Positive-mode lipidome of benign human prostate tissue adjacent to prostate cancer

Benign prostate tissue was taken next to the tumour during radical prostatectomy and confirmed tumour-free by a pathologist. Lipids were extracted with a modified Bligh-Dyer method and analysed by reversed-phase LC-MS in positive ion mode. This mode mainly captures neutral storage lipids such as triacylglycerols, diacylglycerols and cholesteryl esters, along with choline-containing phospholipids and sphingomyelins.

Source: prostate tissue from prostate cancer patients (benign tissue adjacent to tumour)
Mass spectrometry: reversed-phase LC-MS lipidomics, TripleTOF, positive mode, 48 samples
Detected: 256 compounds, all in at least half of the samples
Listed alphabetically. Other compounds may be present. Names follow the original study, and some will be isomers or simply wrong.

CE 16:1
CE 18:0
CE 18:1
CE 18:2
CE 18:3
CE 19:0
CE 20:0
CE 20:1
CE 20:3
CE 20:4
CE 20:5
CE 22:1
CE 22:2
CE 22:4
CE 22:5
CE 22:6
CE 24:1
DG 30:0
DG 32:0
DG 32:1
DG 32:2
DG 32:3
DG 33:0
DG 33:1
DG 34:0
DG 34:2
DG 34:4
DG 35:0
DG 35:1
DG 35:2
DG 36:0
DG 36:1
DG 36:2
DG 36:3
DG 36:4
DG 36:5
DG 37:1
DG 37:2
DG 37:4
DG 38:1
DG 38:2
DG 38:3
DG 38:4
DG 38:5
DG 38:6
DG 40:0
DG 40:2
DG 40:3
DG 40:4
DG 40:5
DG 40:6
DG 40:7
DG 42:7
LPC 16:0
LPC 18:0
LPC 20:0
LPC 20:2
LPC 22:1
LPC 22:2
LPC 23:0
LPC 24:0
LPC 24:1
LPC 24:4
LPC P-18:0
LPC P-20:0
LPE 20:0
LPE 22:1
PC 16:1
PC 17:1
PC 23:0
PC 28:0
PC 32:0
PC 32:1
PC 32:3
PC 33:1
PC 33:3
PC 34:1
PC 34:2
PC 34:4
PC 35:0
PC 35:2
PC 36:1
PC 36:2
PC 36:3
PC 36:4
PC 36:6
PC 37:0
PC 37:2
PC 38:2
PC 38:3
PC 38:4
PC 38:6
PC 38:8
PC 39:3
PC 39:4
PC 39:5
PC 40:0
PC 40:10
PC 40:4
PC 40:5
PC 40:6
PC 40:7
PC 40:8
PC 41:5
PC 42:11
PC 42:2
PC 42:3
PC 42:7
PC 42:9
PC 43:6
PC 44:12
PE 30:0
PE 32:2
PE 36:0
PE 36:1
PE 38:1
PE 38:6
PE 40:1
PE 40:2
PE 40:3
PE 40:4
PE 42:1
PE 42:2
PE P-32:0
PE P-34:0
PE P-34:1
PE P-36:1
PE P-36:4
PE P-36:5
PE P-38:1
PE P-38:4
PE P-38:5
PE P-38:6
PE P-40:4
PE P-40:5
PS 34:1
PS 36:1
PS 36:2
PS 38:4
PS 38:7
PS 39:6
PS 40:6
SM 30:1
SM 31:1
SM 32:1
SM 32:2
SM 34:1
SM 34:2
SM 35:2
SM 36:1
SM 37:0
SM 37:1
SM 38:1
SM 39:1
SM 40:1
SM 40:2
SM 41:1
SM 41:2
SM 41:4
SM 42:0
SM 42:1
SM 42:2
SM 42:4
SM 43:1
SM 44:1
SM 44:2
TG 40:0
TG 42:0
TG 42:1
TG 44:1
TG 46:0
TG 46:1
TG 46:2
TG 48:0
TG 48:1
TG 48:2
TG 48:3
TG 49:0
TG 49:1
TG 49:2
TG 50:0
TG 50:1
TG 50:2
TG 50:3
TG 50:4
TG 50:5
TG 51:1
TG 51:2
TG 51:3
TG 51:4
TG 52:0
TG 52:1
TG 52:2
TG 52:3
TG 52:4
TG 52:5
TG 52:6
TG 53:0
TG 53:1
TG 53:2
TG 53:3
TG 53:4
TG 53:5
TG 54:0
TG 54:1
TG 54:2
TG 54:3
TG 54:4
TG 54:5
TG 54:6
TG 54:7
TG 54:8
TG 55:0
TG 55:1
TG 55:2
TG 55:3
TG 55:6
TG 55:7
TG 56:0
TG 56:1
TG 56:2
TG 56:3
TG 56:4
TG 56:5
TG 56:6
TG 56:7
TG 56:8
TG 56:9
TG 58:1
TG 58:10
TG 58:11
TG 58:2
TG 58:3
TG 58:4
TG 58:5
TG 58:6
TG 58:7
TG 58:8
TG 58:9
TG 60:1
TG 60:10
TG 60:11
TG 60:12
TG 60:2
TG 60:3
TG 60:4
TG 60:5
TG 60:6
TG 60:7
TG 60:8
TG 60:9
TG 62:11
TG 62:12
TG 62:13
TG 62:14
TG 62:8

The species span storage lipids (many triacylglycerols, cholesteryl esters and diacylglycerols) as well as membrane phosphatidylcholines, phosphatidylethanolamines, plasmalogens and sphingomyelins. Identities are given at sum-composition level, so individual acyl chains are not resolved. A few short or odd-chain annotations may be less certain.